# LOC100284680 Germin-like protein, Zea mays

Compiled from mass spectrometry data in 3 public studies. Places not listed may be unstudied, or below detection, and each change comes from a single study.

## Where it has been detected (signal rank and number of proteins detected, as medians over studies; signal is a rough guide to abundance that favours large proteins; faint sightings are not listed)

• root (Zea mays with Herbaspirillum seropedicae)  no. 480 of 1000 (1 study)
• leaf  no. 780 of 1200 (1 study)
• root  no. 1300 of 2200 (1 study)